## PKP3 – Plakophilin-3, Homo sapiens (entries 1 to 272 of 545)

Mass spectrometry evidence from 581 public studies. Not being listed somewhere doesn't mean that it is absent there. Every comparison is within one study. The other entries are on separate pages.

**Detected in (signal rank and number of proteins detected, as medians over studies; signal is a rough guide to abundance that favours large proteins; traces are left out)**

- organotypic epidermis	no. 130 of 6700 (1 study)
- epidermis	no. 98 of 1900 (5 studies, 74 to 180)
- hair shaft	no. 50 of 440 (3 studies, 46 to 92)
- urothelial cells (Homo sapiens with BK polyomavirus)	no. 230 of 7500 (1 study)
- urothelial cells	no. 230 of 7500 (1 study)
- epidermis of skin equivalent	no. 170 of 3700 (1 study)
- N/TERT-1 keratinocytes	no. 260 of 6900 (1 study)
- KYSE-270 cells	no. 290 of 8300 (1 study)
- SCC13 cells	no. 230 of 4400 (1 study)
- HaCaT cells (Homo sapiens with Human alphaherpesvirus 1)	no. 270 of 5800 (1 study)
- luminal progenitor cells	no. 280 of 5800 (1 study)
- SU.86.86 cells	no. 320 of 7900 (1 study)
- SCaBER cells	no. 270 of 5400 (1 study)
- esophagus	no. 210 of 2800 (6 studies, 140 to 700)
- amnion	no. 190 of 2100 (1 study)
- HBLAK cells	no. 210 of 2400 (1 study)
- ABC-1 cells	no. 260 of 3300 (1 study)
- intestine	no. 220 of 2400 (2 studies, 100 to 340)
- BxPC-3 cells	no. 290 of 3300 (3 studies, 280 to 600)
- SNU-C5 cells (Homo sapiens with Escherichia coli)	no. 480 of 9100 (1 study)
- intestinal organoid monolayers (Homo sapiens with microbial community)	no. 410 of 6300 (1 study)
- skin organoid epidermis	no. 440 of 7100 (1 study)
- uterine fluid	no. 260 of 2400 (1 study)
- VM-Cub-1 cells	no. 270 of 2400 (1 study)
- bronchial epithelial cells (Homo sapiens with Severe acute respiratory syndrome-related coronavirus)	no. 400 of 5400 (1 study)
- cervix	no. 120 of 460 (1 study)
- gingiva	no. 210 of 1400 (1 study)
- colon goblet cells	no. 460 of 6800 (1 study)
- prostate cancer cells	no. 490 of 7100 (3 studies, 320 to 1700)
- RERF-LC-KJ cells	no. 330 of 3300 (1 study)
- bronchial epithelial cells (Homo sapiens with Severe acute respiratory syndrome coronavirus 2)	no. 430 of 5400 (1 study)
- bronchial epithelial cells	no. 370 of 3700 (3 studies, 370 to 560)
- SNU-C5 cells	no. 550 of 8000 (1 study)
- esophageal epithelium	no. 310 of 2500 (1 study)
- HaCaT cells	no. 300 of 2300 (10 studies, middle half 280 to 600)
- jejunal enteroids	no. 530 of 6700 (1 study)
- transplanted colon organoids	no. 440 of 4700 (1 study)
- tumor	no. 520 of 6200 (1 study)
- enteroids	no. 540 of 6300 (1 study)
- SCC-25 cells	no. 400 of 3300 (1 study)
- GP2d cells	no. 550 of 6200 (1 study)
- SW1463 cells	no. 650 of 8600 (1 study)
- oral squamous cell carcinoma	no. 480 of 4600 (1 study)
- head and neck squamous cell carcinoma tumor	no. 690 of 9200 (1 study)
- OECM-1 cells	no. 600 of 6700 (1 study)
- HSC-6 cells	no. 420 of 3200 (1 study)
- gastric cancer cell lines	no. 650 of 7500 (1 study)
- intestinal epithelial cell monolayers	no. 560 of 5500 (1 study)
- skin dermal-epidermal junction	no. 230 of 920 (1 study)
- low-grade serous ovarian carcinoma cell lines	no. 570 of 5500 (1 study)
- OKF6/TERT1 cells	no. 510 of 4100 (1 study)
- N/TERT keratinocytes	no. 540 of 4700 (1 study)
- KM12 cells	no. 590 of 5500 (2 studies, 510 to 670)
- SK-BR-3 cells	no. 600 of 5600 (3 studies, 380 to 650)
- stratum corneum	no. 510 of 3500 (1 study)
- MCF7 and T47D cells	no. 750 of 7400 (1 study)
- LS1034 cells	no. 780 of 7900 (1 study)
- HGEK-16 gingival keratinocytes (Homo sapiens with Aggregatibacter aphrophilus)	no. 510 of 3300 (1 study)
- A-498 cells	no. 800 of 7400 (1 study)
- colorectal adenoma	no. 670 of 5200 (2 studies, 530 to 810)
- skin	no. 400 of 1800 (15 studies, middle half 280 to 570)
- pancreatic tumor epithelium	no. 540 of 3200 (1 study)
- LNCaP AI cells	no. 790 of 6700 (1 study)
- Calu-3 cells	no. 840 of 7400 (2 studies, 680 to 990)
- HGEK-16 gingival keratinocytes (Homo sapiens with Aggregatibacter aphrophilus with Aggregatibacter actinomycetemcomitans)	no. 570 of 3300 (1 study)
- HGEK-16 gingival keratinocytes	no. 560 of 3100 (1 study)
- placental villi	no. 570 of 3200 (1 study)
- sputum	no. 450 of 1900 (2 studies, 340 to 560)
- cancer cell lines	no. 830 of 6600 (1 study)
- SW48 cells	no. 590 of 3400 (1 study)
- pancreas	no. 810 of 6200 (3 studies, 570 to 3100)
- OE33 cells	no. 700 of 4600 (2 studies, 390 to 1000)
- keratinocytes	no. 660 of 4100 (6 studies, 83 to 1500)
- LS180 cells	no. 1100 of 11000 (1 study)
- NCI-H1568 cells	no. 910 of 7200 (1 study)
- placental villi (Homo sapiens with Zika virus)	no. 610 of 3200 (1 study)
- SiHa cells (Homo sapiens with Human papillomavirus type 16)	no. 670 of 3900 (1 study)
- jejunal mucosa	no. 870 of 6400 (1 study)
- DLD-1 cells	no. 670 of 3800 (9 studies, middle half 510 to 1200)
- LNCaP cells	no. 780 of 5000 (8 studies, middle half 590 to 1200)
- ovarian carcinoma	no. 740 of 4400 (1 study)
- SW480 and SW620 cells	no. 670 of 3700 (1 study)
- EGI-1 cells	no. 850 of 5800 (1 study)
- SCC61 cells	no. 640 of 3300 (1 study)
- limbal epithelial stem cells	no. 720 of 4100 (1 study)
- skin tumor	no. 920 of 6500 (1 study)
- A431/CCKBR cells	no. 680 of 3500 (1 study)
- epidermal keratinocytes	no. 620 of 2900 (3 studies, 84 to 870)
- KM12C cells	no. 960 of 6800 (1 study)
- H292 cells	no. 480 of 1700 (1 study)
- HBEC3-KT cells	no. 800 of 4600 (1 study)
- Calu-3 cells (Homo sapiens with Severe acute respiratory syndrome coronavirus 2)	no. 1000 of 7400 (4 studies, 780 to 1200)
- pancreatic ductal adenocarcinoma cells	no. 450 of 1400 (1 study)
- SKOV3-IP1 cells	no. 950 of 6300 (1 study)
- 22Rv1 cells	no. 850 of 5100 (8 studies, middle half 580 to 1200)
- colorectal cancer organoids	no. 940 of 6200 (3 studies, 760 to 980)
- Caco-2 cells (Homo sapiens with Severe acute respiratory syndrome coronavirus 2)	no. 860 of 5100 (4 studies, 560 to 890)
- HPAF-II cells	no. 750 of 3800 (2 studies, 710 to 800)
- prostate tumor orthograft (Homo sapiens with Mus musculus)	no. 660 of 3000 (1 study)
- oral squamous cell carcinoma tissue	no. 510 of 1700 (1 study)
- outer foreskin	no. 300 of 600 (1 study)
- colon organoids	no. 720 of 3300 (3 studies, 580 to 900)
- metastatic pancreatic ductal adenocarcinoma tumor	no. 1000 of 7000 (1 study)
- BT-20 cells	no. 980 of 6000 (2 studies, 520 to 1400)
- Panc 10.05 cells	no. 940 of 5500 (1 study)
- inner foreskin	no. 310 of 580 (1 study)
- jejunal enterocytes	no. 1000 of 6200 (1 study)
- small intestine epithelium	no. 380 of 890 (1 study)
- KM12L4a cells	no. 970 of 5600 (1 study)
- HT-29 cells	no. 1100 of 7100 (6 studies, 150 to 2400)
- HGEK-16 gingival keratinocytes (Homo sapiens with Aggregatibacter actinomycetemcomitans)	no. 760 of 3300 (1 study)
- AsPC-1 cells	no. 830 of 4000 (3 studies, 640 to 1000)
- Caco-2 cells	no. 920 of 4900 (6 studies, 240 to 1300)
- A431 cells	no. 1100 of 6200 (4 studies, 800 to 1400)
- MDA-MB-468 cells	no. 1000 of 5600 (5 studies, 700 to 1500)
- NCI-H292 cells	no. 610 of 2000 (1 study)
- urothelial tumor cells	no. 830 of 3700 (1 study)
- urothelial tumoroids	no. 850 of 3800 (1 study)
- lung adenocarcinoma cells	no. 1200 of 7100 (2 studies, 660 to 1700)
- SW620 cells	no. 1100 of 6500 (5 studies, 820 to 1600)
- HPDE cells	no. 720 of 2500 (1 study)
- MCF10A cells	no. 840 of 3400 (11 studies, middle half 620 to 980)
- ovarian tumor	no. 1200 of 7300 (3 studies, 1000 to 2400)
- SW1990 cells	no. 1200 of 7000 (1 study)
- H441 cells	no. 1300 of 7600 (3 studies, 790 to 1400)
- A549 cells (Homo sapiens with Simian adenovirus Y25 with Severe acute respiratory syndrome coronavirus 2)	no. 1200 of 6400 (1 study)
- liver metastasis	no. 1200 of 7000 (1 study)
- embryo	no. 520 of 1200 (1 study)
- OE19 cells	no. 860 of 3200 (1 study)
- Huh7 cells (Homo sapiens with Severe acute respiratory syndrome coronavirus 2)	no. 990 of 4200 (1 study)
- LS174T cells	no. 1100 of 4700 (2 studies, 610 to 1500)
- nasal epithelium ALI culture (Homo sapiens with Severe acute respiratory syndrome coronavirus 2)	no. 1000 of 4300 (1 study)
- pancreatic neuroendocrine neoplasm	no. 1300 of 7000 (1 study)
- craniopharyngioma	no. 960 of 3600 (1 study)
- EBC-1 cells	no. 1100 of 5000 (2 studies, 1100 to 1200)
- maternal-fetal contact region	no. 560 of 1200 (1 study)
- MCF-7 cells	no. 1100 of 4600 (30 studies, middle half 850 to 1400)
- pancreatic duct-like organoids	no. 1200 of 5200 (2 studies, 1000 to 1300)
- nasal epithelium ALI culture	no. 1100 of 4300 (1 study)
- HCT116 cells	no. 1200 of 5400 (31 studies, middle half 1000 to 1800)
- SQ20B cells	no. 930 of 3200 (1 study)
- dermis	no. 700 of 1800 (2 studies, 550 to 840)
- VCaP cells	no. 1300 of 6300 (2 studies, 990 to 1600)
- gingival crevicular fluid (Homo sapiens with microbial community)	no. 840 of 2500 (1 study)
- SW480 cells	no. 1400 of 6700 (8 studies, middle half 1100 to 1600)
- colorectal tumor	no. 1100 of 4000 (5 studies, 660 to 1600)
- LM3 cells	no. 1300 of 5300 (1 study)
- Capan-2 cells	no. 870 of 2400 (3 studies, 510 to 1000)
- breast tumor	no. 1100 of 3700 (8 studies, middle half 760 to 1400)
- colon	no. 1200 of 4400 (6 studies, 920 to 2000)
- TT cells	no. 1700 of 8100 (1 study)
- lung airway cells	no. 710 of 1500 (1 study)
- A549-hACE2 cells (Homo sapiens with Severe acute respiratory syndrome coronavirus 2)	no. 1500 of 6700 (1 study)
- A549-hACE2 cells	no. 1500 of 6700 (1 study)
- prostate cancer organoids	no. 1600 of 7100 (1 study)
- trophectoderm-like cells	no. 1700 of 8600 (1 study)
- NUGC-4 cells	no. 910 of 2300 (1 study)
- trophoblast stem cells	no. 1400 of 5200 (2 studies, 520 to 2200)
- NIH:OVCAR-3 cells	no. 1300 of 4900 (1 study)
- patient-derived tumoroids	no. 1500 of 6600 (1 study)
- Ishikawa cells	no. 1400 of 5400 (2 studies, 770 to 2100)
- air-liquid interface bronchial epithelial cultures (Homo sapiens with Rhinovirus C)	no. 850 of 1900 (1 study)
- PL45 cells	no. 970 of 2500 (1 study)
- MFM223 and MDA-MB-231 cells	no. 1600 of 6900 (1 study)
- bile duct	no. 1300 of 4600 (1 study)
- pancreatic stroma	no. 1400 of 5300 (1 study)
- VL-17A cells	no. 1600 of 6100 (1 study)
- mammary xenograft tumor (Homo sapiens with Mus musculus)	no. 1800 of 8100 (1 study)
- NUGC cells	no. 950 of 2200 (1 study)
- ileal surface epithelium	no. 660 of 1100 (1 study)
- JHOC-5 cells	no. 1700 of 6900 (2 studies, 1100 to 2300)
- KM12SM cells	no. 1700 of 6700 (1 study)
- exocrine pancreas	no. 1500 of 5800 (2 studies, 1400 to 1700)
- H1975 cells	no. 1100 of 3000 (1 study)
- pancreatic tumor	no. 1500 of 5100 (4 studies, 890 to 1700)
- RT-112 cells	no. 1100 of 2600 (2 studies, 660 to 1500)
- SK-OV-3 cells	no. 1400 of 4400 (4 studies, 1000 to 2700)
- endometrial organoids	no. 690 of 1100 (1 study)
- cultured breast cell line	no. 1800 of 6900 (1 study)
- melanoma	no. 1700 of 6100 (2 studies, 1100 to 2200)
- MCF7-TR cells	no. 760 of 1300 (1 study)
- colon mucosa	no. 1300 of 3700 (4 studies, 1200 to 1600)
- ileum	no. 1300 of 3500 (1 study)
- JSQ-3 cells	no. 1200 of 3300 (1 study)
- thyroid gland	no. 1400 of 4100 (2 studies, 700 to 2100)
- HPAC cells	no. 1100 of 2400 (3 studies, 1000 to 1300)
- lung	no. 1700 of 5800 (5 studies, 1200 to 2600)
- BeWo b30 cells	no. 1400 of 4000 (1 study)
- OVCAR-3 cells	no. 1900 of 7300 (3 studies, 1200 to 2100)
- A549 cells (Homo sapiens with Severe acute respiratory syndrome coronavirus 2)	no. 1400 of 4100 (4 studies, 990 to 1700)
- BT-474 cells	no. 1700 of 5800 (4 studies, 1400 to 1900)
- rectal cancer	no. 1400 of 4000 (1 study)
- cervical squamous cell carcinoma cells	no. 1800 of 6300 (1 study)
- small airway	no. 1200 of 2600 (1 study)
- T47D cells	no. 1500 of 4300 (8 studies, middle half 1400 to 1600)
- gastric tumor tissue	no. 890 of 1500 (1 study)
- pancreatic cancer cells	no. 2000 of 7000 (2 studies, 1900 to 2000)
- K562 cells	no. 1800 of 6000 (22 studies, middle half 1300 to 2300)
- proximal colon	no. 920 of 1600 (1 study)
- NCI-H1975 cells	no. 1700 of 5500 (2 studies, 1100 to 2400)
- distal colon	no. 930 of 1600 (1 study)
- alveolar type 2 epithelial cells	no. 1200 of 2600 (1 study)
- Merkel cell carcinoma xenograft tumor (Homo sapiens with Mus musculus)	no. 2500 of 11000 (1 study)
- tonsil	no. 1700 of 5000 (1 study)
- ACH-3P cells	no. 1200 of 2600 (1 study)
- AGS cells	no. 1800 of 5300 (3 studies, 1300 to 1800)
- NCI-H660 cells	no. 2400 of 9500 (1 study)
- A549 cells (Homo sapiens with Human adenovirus C serotype 5)	no. 1900 of 5600 (1 study)
- terminal ileum	no. 970 of 1500 (1 study)
- A549 cells (Homo sapiens with Influenza A virus)	no. 2100 of 7100 (4 studies, 1800 to 3700)
- MKN cells	no. 1200 of 2200 (1 study)
- MIA PaCa-2 cells	no. 2000 of 6100 (9 studies, middle half 1800 to 2000)
- H460 cells	no. 2000 of 6500 (1 study)
- COR-L24 cells	no. 2300 of 8500 (1 study)
- CFPAC-1 cells	no. 1200 of 2200 (2 studies, 1100 to 1200)
- honeycomb cyst airway	no. 1500 of 3500 (1 study)
- MKN45 cells	no. 1300 of 2400 (1 study)
- CaOV3 cells	no. 1900 of 5000 (1 study)
- dental plaque (microbial community with Homo sapiens)	no. 1300 of 2500 (1 study)
- pancreatic islets	no. 1800 of 4700 (3 studies, 1000 to 2100)
- MDA-MB-415 cells	no. 1700 of 4000 (1 study)
- exocrine pancreas parenchyma	no. 1300 of 2500 (1 study)
- epithelium overlying fibroblastic foci	no. 1300 of 2500 (1 study)
- HCCLM3 cells	no. 2000 of 5800 (1 study)
- gastric tumor stroma	no. 1100 of 1500 (1 study)
- CuFi-5 cells	no. 1600 of 3700 (1 study)
- A549 cells	no. 2200 of 6500 (23 studies, middle half 1700 to 2800)
- PSN1 cells	no. 2600 of 8900 (1 study)
- metastatic tumor	no. 1300 of 2100 (1 study)
- A549-ACE2 cells	no. 2200 of 6000 (2 studies, 1400 to 3000)
- A549-ACE2 cells (Homo sapiens with Severe acute respiratory syndrome coronavirus 2)	no. 2200 of 6000 (2 studies, 1400 to 3000)
- DU145 cells	no. 2200 of 6200 (2 studies, 2200 to 2300)
- PC-3 cells	no. 2200 of 5800 (10 studies, middle half 1700 to 2500)
- C3A cells	no. 1700 of 3400 (1 study)
- breast cell lines	no. 1400 of 2300 (1 study)
- granulosa cells	no. 2300 of 5700 (1 study)
- SW1710 cells	no. 1500 of 2500 (1 study)
- lung tumor	no. 2100 of 4700 (5 studies, 1600 to 2300)
- choroid plexus organoids	no. 2500 of 6300 (1 study)
- breast	no. 2500 of 6600 (2 studies, 1400 to 3600)
- HCC1937 cells	no. 2000 of 4100 (1 study)
- WaGa cells (Homo sapiens with Merkel cell polyomavirus)	no. 2000 of 4200 (1 study)
- A549 cells (Homo sapiens with Influenza B virus)	no. 2300 of 5300 (1 study)
- HEK293 cells	no. 2700 of 7200 (15 studies, middle half 2300 to 4300)
- HepG2 cells	no. 2400 of 5800 (21 studies, middle half 2100 to 2700)
- stem cell-derived islets	no. 2200 of 4700 (1 study)
- placenta	no. 1600 of 2500 (1 study)
- PEO1 cells	no. 2600 of 6300 (1 study)
- H226 cells	no. 1800 of 3100 (1 study)
- HUVEC-CS cells	no. 2600 of 5900 (1 study)
- urinary bladder	no. 2300 of 4600 (1 study)
- melanoma tumor	no. 1800 of 2700 (1 study)
- foreskin fibroblasts	no. 3200 of 8800 (1 study)
- colon cancer cells	no. 2700 of 6100 (1 study)
- H1944 cells	no. 1800 of 2700 (1 study)
- hESC-derived organoids	no. 2900 of 7200 (1 study)
- OVCAR-8 cells	no. 2800 of 6300 (2 studies, 2500 to 3000)
- MKL-1 cells (Homo sapiens with Merkel cell polyomavirus)	no. 2200 of 3900 (1 study)
- 1321N1 cells	no. 3600 of 11000 (1 study)
- placenta barrier model	no. 2900 of 7000 (1 study)
- epithelial cells	no. 1900 of 2900 (1 study)
- RKO cells	no. 2700 of 5700 (2 studies, 1200 to 4200)
- PeTa cells	no. 2200 of 3700 (1 study)
- cultured cancer cells	no. 3300 of 8300 (1 study)
- cardiac organoids	no. 2900 of 6600 (1 study)
- HepAD38 cells	no. 2400 of 4400 (1 study)
- MD55A3 cells	no. 3200 of 7700 (1 study)
- germinal vesicle oocytes	no. 2800 of 6000 (1 study)
- T24 cells	no. 3200 of 7700 (2 studies, 2500 to 3900)
- HMC3 cells	no. 3300 of 8100 (2 studies, 3000 to 3600)
- SUM159PT cells	no. 2800 of 5600 (5 studies, 1800 to 3400)
- naive pluripotent stem cells	no. 2500 of 4300 (1 study)